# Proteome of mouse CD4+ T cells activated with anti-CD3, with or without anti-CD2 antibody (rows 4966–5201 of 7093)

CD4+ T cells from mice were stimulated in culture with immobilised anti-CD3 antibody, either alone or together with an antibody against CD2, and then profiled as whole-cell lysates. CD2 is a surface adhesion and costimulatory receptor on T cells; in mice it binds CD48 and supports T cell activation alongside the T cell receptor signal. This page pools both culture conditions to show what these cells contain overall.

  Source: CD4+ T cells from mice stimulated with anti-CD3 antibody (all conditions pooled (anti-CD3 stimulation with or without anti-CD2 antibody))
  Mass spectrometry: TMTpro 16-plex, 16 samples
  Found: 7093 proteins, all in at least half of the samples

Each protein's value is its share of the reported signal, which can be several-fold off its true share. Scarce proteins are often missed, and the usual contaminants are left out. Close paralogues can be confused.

{"gene": "Poglut1", "accession": "Q8BYB9", "name": "Protein O-glucosyltransferase 1", "share (ppm)": 23}
{"gene": "Fibp", "accession": "Q9JI19", "name": "Acidic fibroblast growth factor intracellular-binding protein", "share (ppm)": 23}
{"gene": "Inpp4a", "accession": "Q9EPW0", "name": "Inositol polyphosphate-4-phosphatase type I A", "share (ppm)": 23}
{"gene": "Trpm7", "accession": "Q923J1", "name": "Transient receptor potential cation channel subfamily M member 7", "share (ppm)": 23}
{"gene": "Pxk", "accession": "Q8BX57", "name": "PX domain-containing protein kinase-like protein", "share (ppm)": 23}
{"gene": "Smg9", "accession": "Q9DB90", "name": "Nonsense-mediated mRNA decay factor SMG9", "share (ppm)": 23}
{"gene": "Lyrm7", "accession": "Q9DA03", "name": "Complex III assembly factor LYRM7", "share (ppm)": 23}
{"gene": "Ankrd11", "accession": "E9Q4F7", "name": "Ankyrin repeat domain-containing protein 11", "share (ppm)": 23}
{"gene": "Clp1", "accession": "Q99LI9", "name": "Polyribonucleotide 5'-hydroxyl-kinase Clp1", "share (ppm)": 23}
{"gene": "Guf1", "accession": "Q8C3X4", "name": "Translation factor Guf1, mitochondrial", "share (ppm)": 23}
{"gene": "Tbck", "accession": "Q8BM85", "name": "TBC domain-containing protein kinase-like protein", "share (ppm)": 23}
{"gene": "Ltb", "accession": "P41155", "name": "Lymphotoxin-beta", "share (ppm)": 23}
{"gene": "Cdyl", "accession": "Q9WTK2", "name": "Chromodomain Y-like protein", "share (ppm)": 23}
{"gene": "Ciao3", "accession": "Q7TMW6", "name": "Cytosolic iron-sulfur assembly component 3", "share (ppm)": 23}
{"gene": "Lin54", "accession": "Q571G4", "name": "Protein lin-54 homolog", "share (ppm)": 23}
{"gene": "Uqcr10", "accession": "Q8R1I1", "name": "Cytochrome b-c1 complex subunit 9", "share (ppm)": 23}
{"gene": "Btd", "accession": "Q8CIF4", "name": "Biotinidase", "share (ppm)": 23}
{"gene": "Rgs19", "accession": "Q9CX84", "name": "Regulator of G-protein signaling 19", "share (ppm)": 23}
{"gene": "Gng12", "accession": "Q9DAS9", "name": "Guanine nucleotide-binding protein G(I)/G(S)/G(O) subunit gamma-12", "share (ppm)": 22}
{"gene": "Lamtor5", "accession": "Q9D1L9", "name": "Ragulator complex protein LAMTOR5", "share (ppm)": 22}
{"gene": "Card6", "accession": "E9PWH2", "name": "Caspase recruitment domain family, member 6", "share (ppm)": 22}
{"gene": "Tfb1m", "accession": "Q8JZM0", "name": "Dimethyladenosine transferase 1, mitochondrial", "share (ppm)": 22}
{"gene": "Tssc4", "accession": "Q9JHE7", "name": "U5 small nuclear ribonucleoprotein TSSC4", "share (ppm)": 22}
{"gene": "Cox20", "accession": "Q9D7J4", "name": "Cytochrome c oxidase assembly protein COX20, mitochondrial", "share (ppm)": 22}
{"gene": "R3hdm1", "accession": "E9Q9Q2", "name": "R3H domain containing 1", "share (ppm)": 22}
{"gene": "Fam193a", "accession": "Q8CGI1", "name": "Protein FAM193A", "share (ppm)": 22}
{"gene": "Mrpl10", "accession": "Q3TBW2", "name": "Large ribosomal subunit protein uL10m", "share (ppm)": 22}
{"gene": "Etv3", "accession": "Q8R4Z4", "name": "ETS translocation variant 3", "share (ppm)": 22}
{"gene": "Ugcg", "accession": "O88693", "name": "Ceramide glucosyltransferase", "share (ppm)": 22}
{"gene": "Alcam", "accession": "Q61490", "name": "CD166 antigen", "share (ppm)": 22}
{"gene": "Pfn2", "accession": "Q9JJV2", "name": "Profilin-2", "share (ppm)": 22}
{"gene": "Zmiz2", "accession": "Q8CIE2", "name": "Zinc finger MIZ domain-containing protein 2", "share (ppm)": 22}
{"gene": "Lrrfip2", "accession": "Q91WK0", "name": "Leucine-rich repeat flightless-interacting protein 2", "share (ppm)": 22}
{"gene": "Hddc2", "accession": "Q3SXD3", "name": "5'-deoxynucleotidase HDDC2", "share (ppm)": 22}
{"gene": "Dhx34", "accession": "Q9DBV3", "name": "Probable ATP-dependent RNA helicase DHX34", "share (ppm)": 22}
{"gene": "Kansl3", "accession": "A2RSY1", "name": "KAT8 regulatory NSL complex subunit 3", "share (ppm)": 22}
{"gene": "Bckdha", "accession": "P50136", "name": "2-oxoisovalerate dehydrogenase subunit alpha, mitochondrial", "share (ppm)": 22}
{"gene": "Slc35c1", "accession": "Q8BLX4", "name": "GDP-fucose transporter 1", "share (ppm)": 22}
{"gene": "Cdk19", "accession": "Q8BWD8", "name": "Cyclin-dependent kinase 19", "share (ppm)": 22}
{"gene": "Wwox", "accession": "Q91WL8", "name": "WW domain-containing oxidoreductase", "share (ppm)": 22}
{"gene": "Plscr1", "accession": "Q9JJ00", "name": "Phospholipid scramblase 1", "share (ppm)": 22}
{"gene": "Ublcp1", "accession": "Q8BGR9", "name": "Ubiquitin-like domain-containing CTD phosphatase 1", "share (ppm)": 22}
{"gene": "Dcp2", "accession": "Q9CYC6", "name": "m7GpppN-mRNA hydrolase", "share (ppm)": 22}
{"gene": "Mpdu1", "accession": "Q9R0Q9", "name": "Mannose-P-dolichol utilization defect 1 protein", "share (ppm)": 22}
{"gene": "H2-Q4", "accession": "Q8HWB2", "name": "Histocompatibility 2, Q region locus 4", "share (ppm)": 22}
{"gene": "Pex5", "accession": "O09012", "name": "Peroxisomal targeting signal 1 receptor", "share (ppm)": 22}
{"gene": "Clasrp", "accession": "Q8CFC7", "name": "CLK4-associating serine/arginine rich protein", "share (ppm)": 22}
{"gene": "Pttg1ip", "accession": "Q8R143", "name": "Pituitary tumor-transforming gene 1 protein-interacting protein", "share (ppm)": 22}
{"gene": "Ptpn18", "accession": "Q61152", "name": "Tyrosine-protein phosphatase non-receptor type 18", "share (ppm)": 22}
{"gene": "Spc24", "accession": "Q9D083", "name": "Kinetochore protein Spc24", "share (ppm)": 22}
{"gene": "Ip6k1", "accession": "Q6PD10", "name": "Inositol hexakisphosphate kinase 1", "share (ppm)": 22}
{"gene": "Eppk1", "accession": "Q8R0W0", "name": "Epiplakin", "share (ppm)": 22}
{"gene": "Wdr41", "accession": "Q3UDP0", "name": "WD repeat-containing protein 41", "share (ppm)": 22}
{"gene": "Cryz", "accession": "P47199", "name": "Quinone oxidoreductase", "share (ppm)": 22}
{"gene": "Zfyve26", "accession": "Q5DU37", "name": "Zinc finger FYVE domain-containing protein 26", "share (ppm)": 22}
{"gene": "Kansl2", "accession": "Q8BQR4", "name": "KAT8 regulatory NSL complex subunit 2", "share (ppm)": 22}
{"gene": "Zfp407", "accession": "G3UVV3", "name": "Zinc finger protein 407", "share (ppm)": 22}
{"gene": "Dennd3", "accession": "A2RT67", "name": "DENN domain-containing protein 3", "share (ppm)": 22}
{"gene": "Chrac1", "accession": "Q9JKP8", "name": "Chromatin accessibility complex protein 1", "share (ppm)": 22}
{"gene": "Opa3", "accession": "Q505D7", "name": "Optic atrophy 3 protein homolog", "share (ppm)": 22}
{"gene": "Fam91a1", "accession": "Q3UVG3", "name": "Protein FAM91A1", "share (ppm)": 22}
{"gene": "Ppp3cc", "accession": "P48455", "name": "Serine/threonine-protein phosphatase 2B catalytic subunit gamma isoform", "share (ppm)": 22}
{"gene": "Eogt", "accession": "Q8BYW9", "name": "EGF domain-specific O-linked N-acetylglucosamine transferase", "share (ppm)": 22}
{"gene": "Dapk3", "accession": "O54784", "name": "Death-associated protein kinase 3", "share (ppm)": 22}
{"gene": "Commd1", "accession": "Q8K4M5", "name": "COMM domain-containing protein 1", "share (ppm)": 22}
{"gene": "Pikfyve", "accession": "Q9Z1T6", "name": "1-phosphatidylinositol 3-phosphate 5-kinase", "share (ppm)": 22}
{"gene": "Nsmaf", "accession": "O35242", "name": "Protein FAN", "share (ppm)": 22}
{"gene": "Znf280d", "accession": "Q68FE8", "name": "Zinc finger protein 280D", "share (ppm)": 22}
{"gene": "Mtnd4", "accession": "P03911", "name": "NADH-ubiquinone oxidoreductase chain 4", "share (ppm)": 22}
{"gene": "Pgghg", "accession": "Q8BP56", "name": "Protein-glucosylgalactosylhydroxylysine glucosidase", "share (ppm)": 22}
{"gene": "Cd79a", "accession": "P11911", "name": "B-cell antigen receptor complex-associated protein alpha chain", "share (ppm)": 22}
{"gene": "Unc119", "accession": "Q9Z2R6", "name": "Protein unc-119 homolog A", "share (ppm)": 22}
{"gene": "Tor1aip2", "accession": "Q8BYU6", "name": "Torsin-1A-interacting protein 2", "share (ppm)": 22}
{"gene": "Arl6ip1", "accession": "Q9JKW0", "name": "ADP-ribosylation factor-like protein 6-interacting protein 1", "share (ppm)": 22}
{"gene": "Tmem161b", "accession": "Q8C2L6", "name": "Transmembrane protein 161B", "share (ppm)": 21}
{"gene": "Nrbf2", "accession": "Q8VCQ3", "name": "Nuclear receptor-binding factor 2", "share (ppm)": 21}
{"gene": "Med29", "accession": "Q9DB91", "name": "Mediator of RNA polymerase II transcription subunit 29", "share (ppm)": 21}
{"gene": "Epm2aip1", "accession": "Q8VEH5", "name": "EPM2A-interacting protein 1", "share (ppm)": 21}
{"gene": "Snrnp27", "accession": "Q8K194", "name": "U4/U6.U5 small nuclear ribonucleoprotein 27 kDa protein", "share (ppm)": 21}
{"gene": "Cd22", "accession": "P35329", "name": "B-cell receptor CD22", "share (ppm)": 21}
{"gene": "Bola3", "accession": "Q8CEI1", "name": "BolA-like protein 3", "share (ppm)": 21}
{"gene": "Pgap1", "accession": "Q3UUQ7", "name": "GPI inositol-deacylase", "share (ppm)": 21}
{"gene": "Slc12a2", "accession": "P55012", "name": "Solute carrier family 12 member 2", "share (ppm)": 21}
{"gene": "Retreg1", "accession": "Q8VE91", "name": "Reticulophagy regulator 1", "share (ppm)": 21}
{"gene": "Trim27", "accession": "Q62158", "name": "Zinc finger protein RFP", "share (ppm)": 21}
{"gene": "Sun1", "accession": "Q9D666", "name": "SUN domain-containing protein 1", "share (ppm)": 21}
{"gene": "Ifrd1", "accession": "P19182", "name": "Interferon-related developmental regulator 1", "share (ppm)": 21}
{"gene": "Pdcd1", "accession": "Q02242", "name": "Programmed cell death protein 1", "share (ppm)": 21}
{"gene": "Ing3", "accession": "Q8VEK6", "name": "Inhibitor of growth protein 3", "share (ppm)": 21}
{"gene": "Pakap", "accession": "O54931", "name": "PALM2-AKAP2 fusion protein", "share (ppm)": 21}
{"gene": "Mrtfb", "accession": "P59759", "name": "Myocardin-related transcription factor B", "share (ppm)": 21}
{"gene": "Serinc3", "accession": "Q9QZI9", "name": "Serine incorporator 3", "share (ppm)": 21}
{"gene": "Pitpnc1", "accession": "Q8K4R4", "name": "Cytoplasmic phosphatidylinositol transfer protein 1", "share (ppm)": 21}
{"gene": "Pcmtd2", "accession": "Q8BHD8", "name": "Protein-L-isoaspartate O-methyltransferase domain-containing protein 2", "share (ppm)": 21}
{"gene": "Fam120c", "accession": "Q8C3F2", "name": "Constitutive coactivator of PPAR-gamma-like protein 2", "share (ppm)": 21}
{"gene": "Prg2", "accession": "Q61878", "name": "Bone marrow proteoglycan", "share (ppm)": 21}
{"gene": "Tnfrsf26", "accession": "P83626", "name": "Tumor necrosis factor receptor superfamily member 26", "share (ppm)": 21}
{"gene": "Als2cl", "accession": "Q60I26", "name": "ALS2 C-terminal-like protein", "share (ppm)": 21}
{"gene": "Mrps11", "accession": "Q9DCA2", "name": "Small ribosomal subunit protein uS11m", "share (ppm)": 21}
{"gene": "Slc29a1", "accession": "Q9JIM1", "name": "Equilibrative nucleoside transporter 1", "share (ppm)": 21}
{"gene": "Grpel2", "accession": "O88396", "name": "GrpE protein homolog 2, mitochondrial", "share (ppm)": 21}
{"gene": "Mif4gd", "accession": "Q3UBZ5", "name": "MIF4G domain-containing protein", "share (ppm)": 21}
{"gene": "Nufip1", "accession": "Q9QXX8", "name": "FMR1-interacting protein NUFIP1", "share (ppm)": 21}
{"gene": "Riok2", "accession": "Q9CQS5", "name": "Serine/threonine-protein kinase RIO2", "share (ppm)": 21}
{"gene": "Blk", "accession": "P16277", "name": "Tyrosine-protein kinase Blk", "share (ppm)": 21}
{"gene": "Med19", "accession": "Q8C1S0", "name": "Mediator of RNA polymerase II transcription subunit 19", "share (ppm)": 21}
{"gene": "Ndufaf1", "accession": "Q9CWX2", "name": "Complex I intermediate-associated protein 30, mitochondrial", "share (ppm)": 21}
{"gene": "Cox7c", "accession": "P17665", "name": "Cytochrome c oxidase subunit 7C, mitochondrial", "share (ppm)": 21}
{"gene": "Tmem165", "accession": "P52875", "name": "Putative divalent cation/proton antiporter TMEM165", "share (ppm)": 21}
{"gene": "Chd6", "accession": "A3KFM7", "name": "Chromodomain-helicase-DNA-binding protein 6", "share (ppm)": 21}
{"gene": "Fut8", "accession": "Q9WTS2", "name": "Alpha-(1,6)-fucosyltransferase", "share (ppm)": 21}
{"gene": "Jakmip1", "accession": "Q8BVL9", "name": "Janus kinase and microtubule-interacting protein 1", "share (ppm)": 21}
{"gene": "Mprip", "accession": "P97434", "name": "Myosin phosphatase Rho-interacting protein", "share (ppm)": 21}
{"gene": "Slc38a10", "accession": "Q5I012", "name": "Solute carrier family 38 member 10", "share (ppm)": 21}
{"gene": "Gbp11", "accession": "A9YVJ5", "name": "Guanylate binding protein 11", "share (ppm)": 21}
{"gene": "Usp1", "accession": "Q8BJQ2", "name": "Ubiquitin carboxyl-terminal hydrolase 1", "share (ppm)": 21}
{"gene": "Lgmn", "accession": "O89017", "name": "Legumain", "share (ppm)": 21}
{"gene": "Obi1", "accession": "Q8K2Y0", "name": "ORC ubiquitin ligase 1", "share (ppm)": 21}
{"gene": "Snap47", "accession": "Q8R570", "name": "Synaptosomal-associated protein 47", "share (ppm)": 21}
{"gene": "Dph1", "accession": "Q5NCQ5", "name": "2-(3-amino-3-carboxypropyl)histidine synthase subunit 1", "share (ppm)": 21}
{"gene": "Srf", "accession": "Q9JM73", "name": "Serum response factor", "share (ppm)": 21}
{"gene": "Bltp3b", "accession": "A2RSJ4", "name": "Bridge-like lipid transfer protein family member 3B", "share (ppm)": 21}
{"gene": "Cuta", "accession": "Q9CQ89", "name": "Protein CutA", "share (ppm)": 20}
{"gene": "Zfp433", "accession": "F7AFE4", "name": "Zinc finger protein 433", "share (ppm)": 20}
{"gene": "Garre1", "accession": "Q8C5X1", "name": "Granule associated Rac and RHOG effector 1", "share (ppm)": 20}
{"gene": "Bud13", "accession": "Q8R149", "name": "BUD13 homolog", "share (ppm)": 20}
{"gene": "Gstm5", "accession": "P48774", "name": "Glutathione S-transferase Mu 5", "share (ppm)": 20}
{"gene": "Ubl5", "accession": "Q9EPV8", "name": "Ubiquitin-like protein 5", "share (ppm)": 20}
{"gene": "Chd9", "accession": "Q8BYH8", "name": "Chromodomain-helicase-DNA-binding protein 9", "share (ppm)": 20}
{"gene": "Sytl1", "accession": "Q99N80", "name": "Synaptotagmin-like protein 1", "share (ppm)": 20}
{"gene": "Get4", "accession": "Q9D1H7", "name": "Golgi to ER traffic protein 4 homolog", "share (ppm)": 20}
{"gene": "Ddx59", "accession": "Q9DBN9", "name": "Probable ATP-dependent RNA helicase DDX59", "share (ppm)": 20}
{"gene": "Acot11", "accession": "Q8VHQ9", "name": "Acyl-coenzyme A thioesterase 11", "share (ppm)": 20}
{"gene": "Znf668", "accession": "Q8K2R5", "name": "Zinc finger protein 668", "share (ppm)": 20}
{"gene": "Med27", "accession": "Q9DB40", "name": "Mediator of RNA polymerase II transcription subunit 27", "share (ppm)": 20}
{"gene": "Rpusd2", "accession": "Q149F1", "name": "Pseudouridylate synthase RPUSD2", "share (ppm)": 20}
{"gene": "Rbm43", "accession": "Q99J64", "name": "RNA-binding protein 43", "share (ppm)": 20}
{"gene": "Uxt", "accession": "Q9WTZ0", "name": "Protein UXT", "share (ppm)": 20}
{"gene": "Anapc2", "accession": "Q8BZQ7", "name": "Anaphase-promoting complex subunit 2", "share (ppm)": 20}
{"gene": "R3hcc1l", "accession": "Q8BJM3", "name": "Coiled-coil domain-containing protein R3HCC1L", "share (ppm)": 20}
{"gene": "Ankrd27", "accession": "Q3UMR0", "name": "Ankyrin repeat domain-containing protein 27", "share (ppm)": 20}
{"gene": "Ankzf1", "accession": "Q80UU1", "name": "tRNA endonuclease ANKZF1", "share (ppm)": 20}
{"gene": "Kmt2e", "accession": "Q3UG20", "name": "Inactive histone-lysine N-methyltransferase 2E", "share (ppm)": 20}
{"gene": "Fra10ac1", "accession": "Q8BP78", "name": "Protein FRA10AC1 homolog", "share (ppm)": 20}
{"gene": "Acp2", "accession": "P24638", "name": "Lysosomal acid phosphatase", "share (ppm)": 20}
{"gene": "Naa30", "accession": "Q8CES0", "name": "N-alpha-acetyltransferase 30", "share (ppm)": 20}
{"gene": "Hscb", "accession": "Q8K3A0", "name": "Iron-sulfur cluster co-chaperone protein HscB", "share (ppm)": 20}
{"gene": "Map3k2", "accession": "Q61083", "name": "Mitogen-activated protein kinase kinase kinase 2", "share (ppm)": 20}
{"gene": "Dhx58", "accession": "Q99J87", "name": "ATP-dependent RNA helicase DHX58", "share (ppm)": 20}
{"gene": "Gdap2", "accession": "Q9DBL2", "name": "Ganglioside-induced differentiation-associated protein 2", "share (ppm)": 20}
{"gene": "Akt1s1", "accession": "Q9D1F4", "name": "Proline-rich AKT1 substrate 1", "share (ppm)": 20}
{"gene": "Slc25a23", "accession": "Q6GQS1", "name": "Mitochondrial adenyl nucleotide antiporter SLC25A23", "share (ppm)": 20}
{"gene": "Tmc8", "accession": "Q7TN58", "name": "Transmembrane channel-like protein 8", "share (ppm)": 20}
{"gene": "Tdp2", "accession": "Q9JJX7", "name": "Tyrosyl-DNA phosphodiesterase 2", "share (ppm)": 20}
{"gene": "Pcyox1l", "accession": "Q8C7K6", "name": "Prenylcysteine oxidase 1-like", "share (ppm)": 20}
{"gene": "Sdcbp", "accession": "O08992", "name": "Syntenin-1", "share (ppm)": 20}
{"gene": "Stk11ip", "accession": "Q3TAA7", "name": "Serine/threonine-protein kinase 11-interacting protein", "share (ppm)": 20}
{"gene": "Selenoi", "accession": "Q80TA1", "name": "Ethanolaminephosphotransferase 1", "share (ppm)": 20}
{"gene": "Dsn1", "accession": "Q9CYC5", "name": "Kinetochore-associated protein DSN1 homolog", "share (ppm)": 20}
{"gene": "Mycbp", "accession": "Q9EQS3", "name": "c-Myc-binding protein", "share (ppm)": 20}
{"gene": "Dnajc16", "accession": "Q80TN4", "name": "DnaJ homolog subfamily C member 16", "share (ppm)": 20}
{"gene": "Epn1", "accession": "Q80VP1", "name": "Epsin-1", "share (ppm)": 20}
{"gene": "Alkbh8", "accession": "Q80Y20", "name": "tRNA (carboxymethyluridine(34)-5-O)-methyltransferase ALKBH8", "share (ppm)": 20}
{"gene": "Gpcpd1", "accession": "Q8C0L9", "name": "Glycerophosphocholine phosphodiesterase GPCPD1", "share (ppm)": 20}
{"gene": "Dhps", "accession": "Q3TXU5", "name": "Deoxyhypusine synthase", "share (ppm)": 20}
{"gene": "Ap1ar", "accession": "E9PYF7", "name": "AP1AR", "share (ppm)": 20}
{"gene": "Dnajc5", "accession": "P60904", "name": "DnaJ homolog subfamily C member 5", "share (ppm)": 20}
{"gene": "Slc4a7", "accession": "Q8BTY2", "name": "Sodium bicarbonate cotransporter 3", "share (ppm)": 20}
{"gene": "Q8C708", "accession": "Q8C708", "name": "Transmembrane protein C16orf54 homolog", "share (ppm)": 20}
{"gene": "Paox", "accession": "Q8C0L6", "name": "Peroxisomal N(1)-acetyl-spermine/spermidine oxidase", "share (ppm)": 20}
{"gene": "Rnf14", "accession": "Q9JI90", "name": "E3 ubiquitin-protein ligase RNF14", "share (ppm)": 20}
{"gene": "Sema7a", "accession": "Q9QUR8", "name": "Semaphorin-7A", "share (ppm)": 20}
{"gene": "Tyk2", "accession": "Q9R117", "name": "Non-receptor tyrosine-protein kinase TYK2", "share (ppm)": 20}
{"gene": "Slc25a46", "accession": "Q9CQS4", "name": "Mitochondrial outer membrane protein SLC25A46", "share (ppm)": 20}
{"gene": "Kctd10", "accession": "Q922M3", "name": "BTB/POZ domain-containing adapter for CUL3-mediated RhoA degradation protein 3", "share (ppm)": 20}
{"gene": "Minpp1", "accession": "Q9Z2L6", "name": "Multiple inositol polyphosphate phosphatase 1", "share (ppm)": 20}
{"gene": "Trmt61a", "accession": "Q80XC2", "name": "tRNA (adenine(58)-N(1))-methyltransferase catalytic subunit TRMT61A", "share (ppm)": 20}
{"gene": "Snx17", "accession": "Q8BVL3", "name": "Sorting nexin-17", "share (ppm)": 20}
{"gene": "Ralgps2", "accession": "Q9ERD6", "name": "Ras-specific guanine nucleotide-releasing factor RalGPS2", "share (ppm)": 20}
{"gene": "Ark2n", "accession": "Q8BH50", "name": "Protein ARK2N", "share (ppm)": 20}
{"gene": "Trim14", "accession": "Q8BVW3", "name": "Tripartite motif-containing protein 14", "share (ppm)": 20}
{"gene": "Tti2", "accession": "Q8BGV4", "name": "TELO2-interacting protein 2", "share (ppm)": 20}
{"gene": "Usf1", "accession": "Q61069", "name": "Upstream stimulatory factor 1", "share (ppm)": 20}
{"gene": "Gins2", "accession": "Q9D600", "name": "DNA replication complex GINS protein PSF2", "share (ppm)": 20}
{"gene": "Snx4", "accession": "Q91YJ2", "name": "Sorting nexin-4", "share (ppm)": 20}
{"gene": "Smdt1", "accession": "Q9DB10", "name": "Essential MCU regulator, mitochondrial", "share (ppm)": 20}
{"gene": "Tsen54", "accession": "Q8C2A2", "name": "tRNA-splicing endonuclease subunit Sen54", "share (ppm)": 20}
{"gene": "Polr2l", "accession": "P62876", "name": "DNA-directed RNA polymerases I, II, and III subunit RPABC5", "share (ppm)": 20}
{"gene": "Cep152", "accession": "A2AUM9", "name": "Centrosomal protein of 152 kDa", "share (ppm)": 20}
{"gene": "Ankrd10", "accession": "Q99LW0", "name": "Ankyrin repeat domain-containing protein 10", "share (ppm)": 20}
{"gene": "Bcl2l1", "accession": "Q64373", "name": "Bcl-2-like protein 1", "share (ppm)": 20}
{"gene": "Mrpl35", "accession": "Q9CQL6", "name": "Large ribosomal subunit protein bL35m", "share (ppm)": 20}
{"gene": "Supt7l", "accession": "Q9CZV5", "name": "STAGA complex 65 subunit gamma", "share (ppm)": 20}
{"gene": "Ciao2b", "accession": "Q9D187", "name": "Cytosolic iron-sulfur assembly component 2B", "share (ppm)": 20}
{"gene": "Rad51", "accession": "Q08297", "name": "DNA repair protein RAD51 homolog 1", "share (ppm)": 20}
{"gene": "Spata13", "accession": "Q5DU57", "name": "Spermatogenesis-associated protein 13", "share (ppm)": 20}
{"gene": "Tmc6", "accession": "Q7TN60", "name": "Transmembrane channel-like protein 6", "share (ppm)": 20}
{"gene": "Taf3", "accession": "Q5HZG4", "name": "Transcription initiation factor TFIID subunit 3", "share (ppm)": 20}
{"gene": "Rab2b", "accession": "P59279", "name": "Ras-related protein Rab-2B", "share (ppm)": 20}
{"gene": "Cars2", "accession": "Q8BYM8", "name": "Probable cysteine--tRNA ligase, mitochondrial", "share (ppm)": 19}
{"gene": "Tpm2", "accession": "A2AIM4", "name": "Tropomyosin 2, beta", "share (ppm)": 19}
{"gene": "Vps37b", "accession": "Q8R0J7", "name": "Vacuolar protein sorting-associated protein 37B", "share (ppm)": 19}
{"gene": "Mgmt", "accession": "P26187", "name": "Methylated-DNA--protein-cysteine methyltransferase", "share (ppm)": 19}
{"gene": "Tmem9b", "accession": "Q9JJR8", "name": "Transmembrane protein 9B", "share (ppm)": 19}
{"gene": "Zfp217", "accession": "Q3U0X6", "name": "Zinc finger protein 217", "share (ppm)": 19}
{"gene": "Tmem154", "accession": "Q8C4Q9", "name": "Transmembrane protein 154", "share (ppm)": 19}
{"gene": "Cnot6", "accession": "Q8K3P5", "name": "CCR4-NOT transcription complex subunit 6", "share (ppm)": 19}
{"gene": "Slc4a2", "accession": "P13808", "name": "Anion exchange protein 2", "share (ppm)": 19}
{"gene": "Eral1", "accession": "Q9CZU4", "name": "GTPase Era, mitochondrial", "share (ppm)": 19}
{"gene": "Slc39a6", "accession": "Q8C145", "name": "Zinc transporter ZIP6", "share (ppm)": 19}
{"gene": "Dot1l", "accession": "Q6XZL8", "name": "Histone-lysine N-methyltransferase, H3 lysine-79 specific", "share (ppm)": 19}
{"gene": "Kyat3", "accession": "Q71RI9", "name": "Kynurenine--oxoglutarate transaminase 3", "share (ppm)": 19}
{"gene": "Sccpdh", "accession": "Q8R127", "name": "Saccharopine dehydrogenase-like oxidoreductase", "share (ppm)": 19}
{"gene": "Colgalt1", "accession": "Q8K297", "name": "Procollagen galactosyltransferase 1", "share (ppm)": 19}
{"gene": "Elk3", "accession": "P41971", "name": "ETS domain-containing protein Elk-3", "share (ppm)": 19}
{"gene": "Slc9a1", "accession": "Q61165", "name": "Sodium/hydrogen exchanger 1", "share (ppm)": 19}
{"gene": "Rpusd4", "accession": "Q9CWX4", "name": "Pseudouridylate synthase RPUSD4, mitochondrial", "share (ppm)": 19}
{"gene": "Xrcc4", "accession": "Q924T3", "name": "DNA repair protein XRCC4", "share (ppm)": 19}
{"gene": "Rbbp9", "accession": "O88851", "name": "Serine hydrolase RBBP9", "share (ppm)": 19}
{"gene": "Igfbp2", "accession": "P47877", "name": "Insulin-like growth factor-binding protein 2", "share (ppm)": 19}
{"gene": "Cdan1", "accession": "Q8CC12", "name": "Codanin-1", "share (ppm)": 19}
{"gene": "Ankrd46", "accession": "Q8BTZ5", "name": "Ankyrin repeat domain-containing protein 46", "share (ppm)": 19}
{"gene": "Srd5a3", "accession": "Q9WUP4", "name": "Polyprenal reductase", "share (ppm)": 19}
{"gene": "Rnf220", "accession": "Q6PDX6", "name": "E3 ubiquitin-protein ligase Rnf220", "share (ppm)": 19}
{"gene": "Kdsr", "accession": "Q6GV12", "name": "3-ketodihydrosphingosine reductase", "share (ppm)": 19}
{"gene": "Telo2", "accession": "Q9DC40", "name": "Telomere length regulation protein TEL2 homolog", "share (ppm)": 19}
{"gene": "Nr2c2ap", "accession": "Q3TV70", "name": "Nuclear receptor 2C2-associated protein", "share (ppm)": 19}
{"gene": "Ampd3", "accession": "O08739", "name": "AMP deaminase 3", "share (ppm)": 19}
{"gene": "Nudt19", "accession": "P11930", "name": "Acyl-coenzyme A diphosphatase NUDT19", "share (ppm)": 19}
{"gene": "Ubl3", "accession": "Q9Z2M6", "name": "Ubiquitin-like protein 3", "share (ppm)": 19}
{"gene": "Gid4", "accession": "Q9CPY6", "name": "Glucose-induced degradation protein 4 homolog", "share (ppm)": 19}
{"gene": "Mpi", "accession": "Q924M7", "name": "Mannose-6-phosphate isomerase", "share (ppm)": 19}
{"gene": "Hagh", "accession": "Q99KB8", "name": "Hydroxyacylglutathione hydrolase, mitochondrial", "share (ppm)": 19}
{"gene": "Golph3l", "accession": "Q8R088", "name": "Golgi phosphoprotein 3-like", "share (ppm)": 19}
{"gene": "Amfr", "accession": "Q9R049", "name": "E3 ubiquitin-protein ligase AMFR", "share (ppm)": 19}
{"gene": "Mterf2", "accession": "Q8BKY8", "name": "Transcription termination factor 2, mitochondrial", "share (ppm)": 19}